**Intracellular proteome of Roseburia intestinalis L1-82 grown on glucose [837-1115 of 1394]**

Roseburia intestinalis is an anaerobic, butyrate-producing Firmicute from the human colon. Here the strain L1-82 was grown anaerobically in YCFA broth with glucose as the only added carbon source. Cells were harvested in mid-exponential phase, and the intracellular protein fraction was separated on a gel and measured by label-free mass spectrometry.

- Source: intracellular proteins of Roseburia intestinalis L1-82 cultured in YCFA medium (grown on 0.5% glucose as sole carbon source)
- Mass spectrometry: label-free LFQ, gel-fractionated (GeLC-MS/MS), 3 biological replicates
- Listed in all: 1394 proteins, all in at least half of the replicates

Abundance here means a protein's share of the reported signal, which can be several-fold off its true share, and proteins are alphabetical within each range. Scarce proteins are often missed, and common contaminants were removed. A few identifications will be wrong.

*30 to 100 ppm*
sulfate adenylyltransferase (cysN) [C7G8H3]; Cyclic-di-AMP phosphodiesterase GdpP (gdpP_1) [C7G900]; Glycerol kinase (glpK) [C7GAP8]; NAD dependent epimerase/dehydratase family protein (rfbB_2) [C7GBF8]; GDP-6-deoxy-D-mannose reductase (rmd) [C7G9D5]; Glycosyl hydrolase family 65 central catalytic domain protein (ROSINTL182_05451) [C7G6D8]; DHHA1 domain protein (ROSINTL182_08006) [C7GDK5]; Ribulose-phosphate 3-epimerase (rpe) [C7GGW5]; ABC transporter, permease protein (tcyB) [C7GCP3].

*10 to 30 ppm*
1,5-anhydro-D-fructose reductase (afr) [C7GCI5]; Alanine--tRNA ligase (alaS_2) [C7GF26]; Oligopeptide ABC transporter, permease protein AppB (appB) [C7GGH7]; L-arabinose isomerase (araA) [C7GDM1]; Arabinose-binding protein (araN) [C7G8R2]; 3-dehydroquinate dehydratase (aroD) [C7GCB1]; V-type proton ATPase subunit E (atpE_2) [C7G6L4]; Bacteriocin-type signal sequence (bglB_1) [C7GCP7]; Glycosyl hydrolase family 3 N-terminal domain protein (bglB_5) [C7GDV3]; Bifunctional ligase/repressor BirA (birA) [C7G5Q0]; Cytosine-specific methyltransferase (bspRIM) [C7G547]; CCA-adding enzyme (cca) [C7G8E9]; Catabolite control protein A (ccpA_1) [C7G9U4]; Bacterial group 2 Ig-like protein (cgkA) [C7G718]; GTPase Obg (cgtA) [C7G7T2]; Protein-glutamate methylesterase/protein-glutamine glutaminase (cheB) [C7GBT5]; Cardiolipin synthase (cls_1) [C7GDT5]; Phosphopantetheine adenylyltransferase (coaD) [C7G7Q6]; Cyclic diguanylate phosphodiesterase (EAL) domain protein (cph2_3) [C7G6B2]; CRISPR system Cms protein Csm4 (csm4) [C7G6C4]; CRISPR system Cms protein Csm5 (csm5) [C7G6C3]; Carbon starvation protein A (cstA) [C7G5A8]; ABC transporter, solute-binding protein (cycB_1) [C7GE38]; Sulfate adenylyltransferase subunit 2 (cysD) [C7G8H2]; D-alanyl-D-alanine carboxypeptidase DacB (dacB_1) [C7GEA5]; D-alanyl-D-alanine carboxypeptidase DacB (dacB_3) [C7G966]; Diacylglycerol kinase (dagK) [C7G5D9]; LL-diaminopimelate aminotransferase (dapL) [C7GD62]; Peptide deformylase (def) [C7GGL1].
Oxygen sensor histidine kinase NreB (degS) [C7GCL6]; Stage 0 sporulation protein A homolog (degU) [C7GCL7]; GTPase Der (der_2) [C7G873]; DNA polymerase III subunit delta' (dnaX_2) [C7G973]; 1-deoxy-D-xylulose-5-phosphate reductoisomerase (dxr) [C7GFX9]; 1-deoxy-D-xylulose-5-phosphate synthase (dxs) [C7GCD2]; ABC transporter, ATP-binding protein (ecfA2_1) [C7G7E3]; Probable GTP-binding protein EngB (engB) [C7GDZ7]; Flagellar hook protein FlgE (flgE) [C7GBV3]; Flagellar biosynthetic protein FliU (fliU_2) [C7GGN6]; Hydroxyacylglutathione hydrolase GloC (gloC) [C7G701]; Glutamate synthase [NADPH] small chain (gltB_1) [C7GGB2]; Cyclic di-GMP phosphodiesterase Gmr (gmr_2) [C7G8E8]; HTH-type transcriptional regulator HexR (hexR) [C7GDI3]; Imidazoleglycerol-phosphate dehydratase (hisB) [C7G7R9]; DNA polymerase III subunit delta (holA) [C7GEH1]; branched-chain-amino-acid transaminase (ilvE) [C7GDU3]; Internalin-A (inlA_2) [C7G7A8]; 2-C-methyl-D-erythritol 2,4-cyclodiphosphate synthase (ispF) [C7G6V0]; ABC transporter, solute-binding protein (lacE) [C7GFI2]; 2-isopropylmalate synthase (leuA) [C7GFU8]; LexA repressor (lexA) [C7G7T7]; Efflux ABC transporter, permease protein (macB_1) [C7G6N0]; Maltose/maltodextrin transport system permease protein (malF_1) [C7GG25]; ABC transporter, permease protein (malG_2) [C7GG26]; Methionine aminopeptidase (map) [C7G8Q5]; HTH-type transcriptional regulator Mce2R (mce2R) [C7GDT8]; 4Fe-4S binding domain protein (mcp1) [C7GDG9]; Methyl-accepting chemotaxis protein 3 (mcp3) [C7G8M0].
Methyl-accepting chemotaxis protein 4 (mcp4_5) [C7G7E0]; Murein DD-endopeptidase MepM (mepM_3) [C7G8D3]; homocysteine desulfhydrase (mgl_1) [C7G5M3]; Molybdate ABC transporter, periplasmic molybdate-binding protein (modA) [C7GB27]; Adenylyltransferase/sulfurtransferase MoeZ (moeZ) [C7G5L8]; UDP-N-acetylmuramoylalanine--D-glutamate ligase (murD) [C7G768]; UDP-N-acetylmuramoyl-tripeptide--D-alanyl-D-alanine ligase (murF) [C7G8P7]; DNA mismatch repair protein MutS (mutS) [C7GE90]; beta-N-acetylhexosaminidase (nagZ) [C7G6M3]; ABC transporter ATP-binding protein NatA (natA_1) [C7GAQ9]; Diadenosine hexaphosphate hydrolase (ndx1) [C7G7J9]; Malate-2H(+)/Na(+)-lactate antiporter (nhaC) [C7GF19]; Fe-S iron-sulfur cluster assembly protein, NifU family (nifU) [C7GAZ6]; Transcriptional repressor NrdR (nrdR) [C7GF82]; ABC transporter, ATP-binding protein (oppF_1) [C7GGH8]; 3-methyl-2-oxobutanoate hydroxymethyltransferase (panB) [C7GCJ1]; ATP-dependent DNA helicase (pcrA) [C7GE21]; Phosphoglucomutase (pgcA_1) [C7G6G9]; Gamma-DL-glutamyl hydrolase (pgdS) [C7G5B1]; Bacterial sugar transferase (pglC) [C7G9F0]; Polysaccharide biosynthesis protein (pglF) [C7G9F3]; Glycosyltransferase, group 1 family protein (pglJ) [C7G7V2]; Phosphate-import permease protein PhnE (phnE) [C7G5W3]; Stage 0 sporulation protein A homolog (phoP_1) [C7G8Z4]; Nicotinate phosphoribosyltransferase (pncB) [C7GF02]; ABC transporter, solute-binding protein (potD) [C7GCE2]; Peptidyl-prolyl cis-trans isomerase (ppiB) [C7G6M5]; Glutamate 5-kinase (proB) [C7G7F4]; Peptidyl-tRNA hydrolase (pth) [C7G8C8].
HTH-type transcriptional repressor PurR (purR_2) [C7G6G7]; ATP-dependent RecD2 DNA helicase (recD2) [C7G9L4]; Single-stranded-DNA-specific exonuclease RecJ (recJ) [C7G6I1]; Redox-sensing transcriptional repressor Rex (rex) [C7GH79]; 6,7-dimethyl-8-ribityllumazine synthase (ribH) [C7GB09]; ABC transporter ATP-binding protein (RIL182_00009) [C7GCJ7]; Tat pathway signal sequence domain protein (RIL182_00189) [C7GFA0]; Glycoside hydrolase family 125 protein (RIL182_00233) [C7G9U1]; SEC-C domain-containing protein (RIL182_00430) [C7GB58]; DUF2179 domain-containing protein (RIL182_00612) [C7G5A6]; UPF0735 ACT domain-containing protein RIL182_00624 (RIL182_00624) [C7G594]; HD domain protein (RIL182_00630) [C7G585]; GAPS4b N-terminal domain-containing protein (RIL182_00659) [C7G544]; Glucosyl transferase GtrII (RIL182_00746) [C7G9K1]; Flagellar Assembly Protein A N-terminal region domain-containing protein (RIL182_00845) [C7GDX9]; Tetratricopeptide repeat protein (RIL182_00847) [C7GDX7]; Glycosyl hydrolase, family 43 (RIL182_00858) [C7GDW5]; 4Fe-4S binding domain protein (RIL182_00952) [C7G675]; HDOD domain protein (RIL182_01055) [C7G6L0]; Periplasmic binding protein domain-containing protein (RIL182_01073) [C7G6I8]; Threonine/serine exporter-like N-terminal domain-containing protein (RIL182_01153) [C7G614]; EDD domain protein, DegV family (RIL182_01249) [C7GDS7]; DNA-binding helix-turn-helix protein (RIL182_01360) [C7GFR5]; Uncharacterized protein (RIL182_01491) [C7GF11]; Metallo-beta-lactamase domain-containing protein (RIL182_01597) [C7G836]; ABC transporter, ATP-binding protein (RIL182_01605) [C7G826]; DUF3783 domain-containing protein (RIL182_01704) [C7GC97]; Uncharacterized protein (RIL182_01820) [C7G7F9]; Bacterial group 2 Ig-like protein (RIL182_01862) [C7G7N8].
Radical SAM-linked protein (RIL182_01898) [C7G7S6]; S4 domain protein (RIL182_01926) [C7GEB1]; Ferredoxin--NADP reductase (RIL182_01951) [C7GE88]; HDIG domain protein (RIL182_01955) [C7GE84]; FIST domain-containing protein (RIL182_02077) [C7GDF7]; Chemotaxis phosphatase CheX-like domain-containing protein (RIL182_02084) [C7GDG5]; YlxR domain-containing protein (RIL182_02126) [C7GDK9]; YceG-like family protein (RIL182_02172) [C7GBS6]; Catalase (RIL182_02217) [C7GBX6]; Uncharacterized protein (RIL182_02323) [C7GCU6]; DUF2974 domain-containing protein (RIL182_02330) [C7GCT6]; inorganic diphosphatase (RIL182_02686) [C7GD75]; Tetratricopeptide repeat protein (RIL182_02780) [C7GEE2]; Transporter (RIL182_02852) [C7GA55]; HPr domain-containing protein (RIL182_03044) [C7GD46]; Putative ACR, COG1399 (RIL182_03079) [C7GEW9]; Acyl-CoA thioester hydrolase, YbgC/YbaW family (RIL182_03092) [C7GEY4]; YcxB-like C-terminal domain-containing protein (RIL182_03324) [C7GF40]; Tetratricopeptide repeat protein (RIL182_03414) [C7G8J5]; HAD hydrolase, family IA, variant 3 (RIL182_03616) [C7GD12]; Nodulation efficiency protein D (RIL182_03865) [C7G5Q8]; Tetratricopeptide repeat protein (RIL182_03904) [C7G5U9]; Peptidase, U32 family (RIL182_03993) [C7G8V0]; LURP-one-related family protein (RIL182_04015) [C7G9A7]; non-reducing end alpha-L-arabinofuranosidase (RIL182_04087) [C7G927]; Esterase PHB depolymerase (RIL182_04108) [C7G903]; 23S rRNA m2A2503 methyltransferase (rlmN) [C7GGK7]; Ribonuclease G (rng) [C7G7S7]; Nucleoid-associated protein NdpA (ROSINTL182_05003) [C7G546].
Phospholipase C/D domain-containing protein (ROSINTL182_05213) [C7G5Q5]; Transcriptional regulator, LacI family (ROSINTL182_05276) [C7G5W7]; Subtilin biosynthesis sensor protein SpaK (ROSINTL182_05308) [C7G5Z9]; ATPase AAA-type core domain-containing protein (ROSINTL182_05429) [C7G6B6]; ATPase AAA-type core domain-containing protein (ROSINTL182_05430) [C7G6B7]; Glycosyl hydrolase family 65, N-terminal domain protein (ROSINTL182_05453) [C7G6E0]; phosphoribosylformylglycinamidine cyclo-ligase (ROSINTL182_05512) [C7G6J8]; V-type ATPase 116kDa subunit family protein (ROSINTL182_05531) [C7G6L7]; Glycosyl hydrolase family 35 (ROSINTL182_05638) [C7G6X1]; Putative UDP-galactopyranose mutase (ROSINTL182_05716) [C7G749]; FCD domain protein (ROSINTL182_05730) [C7G763]; Toxin-antitoxin system, toxin component (ROSINTL182_05773) [C7G7A6]; Glycosyl transferase family 28 C-terminal domain-containing protein (ROSINTL182_05848) [C7G7H4]; Penicillin-binding protein, transpeptidase domain protein (ROSINTL182_05872) [C7G7J8]; bis(5'-nucleosyl)-tetraphosphatase (symmetrical) (ROSINTL182_05959) [C7G7T5]; Glycosyltransferase, group 2 family protein (ROSINTL182_05969) [C7G7U5]; Glycosyltransferase, group 2 family protein (ROSINTL182_05975) [C7G7V1]; E1-E2 ATPase (ROSINTL182_06040) [C7G816]; Lipid kinase, YegS/Rv2252/BmrU family (ROSINTL182_06066) [C7G842]; Cyclic diguanylate phosphodiesterase (EAL) domain protein (ROSINTL182_06088) [C7G864]; ATP/GTP-binding protein (ROSINTL182_06112) [C7G888]; Diguanylate cyclase (GGDEF) domain protein (ROSINTL182_06212) [C7G8I6]; HD domain protein (ROSINTL182_06214) [C7G8I8]; Putative tRNA (cytidine(34)-2'-O)-methyltransferase (ROSINTL182_06226) [C7G8K0]; Isoamylase N-terminal domain protein (ROSINTL182_06384) [C7G908]; Uncharacterized protein (ROSINTL182_06586) [C7G9K7]; Periplasmic binding protein (ROSINTL182_06688) [C7G9V8]; Transporter, major facilitator family protein (ROSINTL182_06784) [C7GA54]; Malic enzyme, NAD binding domain protein (ROSINTL182_06812) [C7GA82].
PD-(D/E)XK endonuclease-like domain-containing protein (ROSINTL182_06832) [C7GAA2]; Fibronectin type III domain protein (ROSINTL182_06865) [C7GAD5]; Glutamine synthetase, beta-grasp domain protein (ROSINTL182_06870) [C7GAE0]; Orn/Lys/Arg decarboxylase, major domain protein (ROSINTL182_06925) [C7GAJ5]; Cation diffusion facilitator family transporter (ROSINTL182_07085) [C7GB01]; Selenium-dependent molybdenum hydroxylase system protein, YqeB family (ROSINTL182_07106) [C7GB22]; choloylglycine hydrolase (ROSINTL182_07275) [C7GBJ1]; CobQ/CobB/MinD/ParA nucleotide binding domain protein (ROSINTL182_07372) [C7GBT7]; Flagellar assembly protein FliH/Type III secretion system HrpE domain-containing protein (ROSINTL182_07395) [C7GBW0]; Carbon starvation protein CstA (ROSINTL182_07515) [C7GC80]; Fibronectin type III domain protein (ROSINTL182_07683) [C7GCP5]; Cd(2+)-exporting ATPase (ROSINTL182_07727) [C7GCS7]; DUF5717 domain-containing protein (ROSINTL182_07742) [C7GCU2]; ABC transporter, ATP-binding protein (ROSINTL182_07832) [C7GD31]; Cardiolipin synthase (ROSINTL182_07995) [C7GDJ4]; Ribosomal protein L7Ae (ROSINTL182_08009) [C7GDK8]; Bacteriocin transport accessory protein (ROSINTL182_08038) [C7GDN7]; SGNH hydrolase-type esterase domain-containing protein (ROSINTL182_08076) [C7GDS4]; ABC transporter, ATP-binding protein (ROSINTL182_08092) [C7GDU0]; Putative ATP synthase F0, A subunit (ROSINTL182_08135) [C7GDY3]; ABC transporter, ATP-binding protein (ROSINTL182_08158) [C7GE06]; beta-galactosidase (ROSINTL182_08203) [C7GE51]; Uncharacterized protein (ROSINTL182_08219) [C7GE67]; Glycosyl hydrolase, family 43 (ROSINTL182_08221) [C7GE69]; GerMN domain-containing protein (ROSINTL182_08325) [C7GEH3]; ABC transporter, solute-binding protein (ROSINTL182_08330) [C7GEH8]; Amidohydrolase (ROSINTL182_08339) [C7GEI7]; ATPase (ROSINTL182_08362) [C7GEL0]; Linear amide C-N hydrolase, choloylglycine hydrolase family protein (ROSINTL182_08373) [C7GEM1].
GLUG domain-containing protein (ROSINTL182_08406) [C7GEQ4]; Toxin-antitoxin system, toxin component, Fic family (ROSINTL182_08642) [C7GFD7]; Putative restriction endonuclease domain-containing protein (ROSINTL182_08643) [C7GFD8]; YhgE/Pip domain protein (ROSINTL182_08674) [C7GFG7]; YhgE/Pip domain protein (ROSINTL182_08676) [C7GFG9]; LysR substrate binding domain protein (ROSINTL182_08683) [C7GFH6]; FAD:protein FMN transferase (ROSINTL182_08694) [C7GFI7]; Cd(2+)-exporting ATPase (ROSINTL182_08698) [C7GFJ1]; 1-deoxy-D-xylulose-5-phosphate reductoisomerase (ROSINTL182_08837) [C7GFY0]; CheW-like protein (ROSINTL182_08852) [C7GFZ5]; Ribosome maturation factor RimP family protein (ROSINTL182_08864) [C7GG04]; Uncharacterized protein (ROSINTL182_08867) [C7GG07]; PDZ domain-containing protein (ROSINTL182_08918) [C7GG56]; NAD-dependent glycerol-3-phosphate dehydrogenase C-terminal domain protein (ROSINTL182_08997) [C7GGC9]; Putative glycerol-3-phosphate dehydrogenase [NAD(P)+] (ROSINTL182_08998) [C7GGD0]; Oligopeptide/dipeptide ABC transporter, ATP-binding protein domain protein (ROSINTL182_09047) [C7GGH9]; DUF1385 domain-containing protein (ROSINTL182_09060) [C7GGJ2]; DUF1016 domain-containing protein (ROSINTL182_09177) [C7GGV6]; FtsK/SpoIIIE family protein (ROSINTL182_09288) [C7GH67]; Stage 0 sporulation protein A homolog (rpfG_1) [C7GB02]; Ribose-5-phosphate isomerase B (rpiB) [C7GF79]; Large ribosomal subunit protein bL9 (rplI) [C7G9C8]; Large ribosomal subunit protein bL27 (rpmA) [C7G7T1]; Large ribosomal subunit protein bL31 (rpmE) [C7GGJ3]; Large ribosomal subunit protein bL33 (rpmG) [C7G6S9]; Small ribosomal subunit protein bS16 (rpsP) [C7GEV6]; Small ribosomal subunit protein uS17 (rpsQ) [C7GCZ6]; Small ribosomal subunit protein bS21 (rpsU) [C7G830]; RQC P-site tRNA stabilizing factor (rqcP) [C7G8F5].
Ribosomal silencing factor RsfS (rsfS) [C7G7T6]; Holliday junction branch migration complex subunit RuvA (ruvA) [C7G7G1]; Penicillin-binding protein, transpeptidase domain protein (spoVD_1) [C7G7X5]; Stage 0 sporulation protein A homolog (srrA_8) [C7GG58]; C4-dicarboxylic acid transporter DauA (sulP) [C7GFV4]; tRNA-specific adenosine deaminase (tadA) [C7GAL5]; CDP-glycerol:poly(Glycerophosphate) glycerophosphotransferase (tagF) [C7G9G8]; Transport permease protein (tagG_2) [C7G9G7]; Glycosyltransferase, WecB/TagA/CpsF family (tarA) [C7G5A7]; Thiazole biosynthesis protein ThiH (thiH) [C7GER7]; DNA topoisomerase (topB_2) [C7GFF6]; tRNA modification GTPase MnmE (trmE) [C7GCL2]; Tryptophan synthase beta chain (trpB_2) [C7G9Y7]; Prephenate dehydrogenase (tyrA) [C7GH92]; L-ribulose-5-phosphate 4-epimerase (ulaF) [C7GDL6]; Undecaprenyl-diphosphatase (uppP) [C7GH69]; Altronate dehydratase (uxaA) [C7G7K9]; VanW-like protein (vanW_2) [C7G5X1]; Exodeoxyribonuclease 7 small subunit (xseB) [C7GCD0]; Xylulose kinase (xylB) [C7GDQ9]; Universal bacterial protein YeaZ (yeaZ) [C7GF42]; General stress protein 69 (yhdN_1) [C7G7C1]; General stress protein 69 (yhdN_2) [C7GBN7]; ABC transporter ATP-binding protein YknY (yknY_1) [C7G6N2]; Glycosyltransferase YkoT (ykoT) [C7G7B0]; Spore protein YkvP (ykvP_4) [C7GBG8]; Ribosome biogenesis GTPase A (ylqF) [C7GGG2]; HTH-type transcriptional repressor YtrA (ytrA_4) [C7GGD5]; ABC transporter ATP-binding protein YxlF (yxlF_2) [C7G7Z3].

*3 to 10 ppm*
Abortive phage infection protein C-terminal domain-containing protein (RIL182_00647) [C7G556]; Thymidilate synthetase ThyX (RIL182_01028) [C7G6N9]; Stage 0 sporulation protein A homolog (RIL182_01542) [C7GHF1]; DUF624 domain-containing protein (RIL182_03077) [C7GEW7]; Penicillin binding protein A dimerisation domain-containing protein (ROSINTL182_05840) [C7G7G6]; Radical SAM domain protein (ROSINTL182_06219) [C7G8J3]; Pyridoxal-dependent decarboxylase, C-terminal sheet domain protein (ROSINTL182_06362) [C7G8Y6]; O-antigen polymerase (ROSINTL182_06537) [C7G9F8]; Uncharacterized protein (ROSINTL182_09639) [C7GI67].